Sus scrofa HID1 HID1 domain containing [A0A286ZYE1]

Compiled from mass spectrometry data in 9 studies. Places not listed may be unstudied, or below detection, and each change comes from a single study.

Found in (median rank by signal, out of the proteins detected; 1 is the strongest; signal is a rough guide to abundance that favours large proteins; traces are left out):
• pituitary gland — rank 650 of 6400 (1 study)
• pancreas — rank 1200 of 6500 (2 studies, 710 to 1600)
• stomach fundus — rank 850 of 2400 (1 study)
• stomach pylorus — rank 1300 of 3000 (1 study)
• endometrium — rank 2100 of 5100 (1 study)
• distal colon — rank 1900 of 3200 (1 study)
• pancreatic ductal organoids — rank 3100 of 8300 (1 study)
• anterior pituitary cells — rank 2900 of 6400 (1 study)
• liver — rank 3300 of 5600 (1 study)
• cerebral cortex — rank 3000 of 4600 (1 study)

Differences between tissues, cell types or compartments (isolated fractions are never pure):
• jejunum vs proximal colon [gastrointestinal mucus of adult pig]: 1.4x lower (n=3)